Zymomonas mobilis cysG Siroheme synthase

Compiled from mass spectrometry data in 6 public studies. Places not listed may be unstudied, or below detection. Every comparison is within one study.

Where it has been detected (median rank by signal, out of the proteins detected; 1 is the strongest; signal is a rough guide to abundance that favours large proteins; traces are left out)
cultured cells	#780 of 1500 (6 studies, 660 to 870)

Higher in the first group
aerobic vs anaerobic growth, rich medium, growth phase — Zymomonas mobilis ZM4 cells grown in rich medium with glucose — 2.9x (n=3)
aerobic vs anaerobic growth, rich medium, stationary phase — Zymomonas mobilis ZM4 cells grown in rich medium with glucose — 3.1x (n=3)
minimal vs rich medium, anaerobic, growth phase — Zymomonas mobilis ZM4 cells grown in minimal medium with glucose vs Zymomonas mobilis ZM4 cells grown in rich medium with glucose — 1.6x (n=3)

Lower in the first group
0.3 M ethanol vs untreated minimal medium — Zymomonas mobilis ZM4 cultures grown anaerobically — 1.5x (n=3)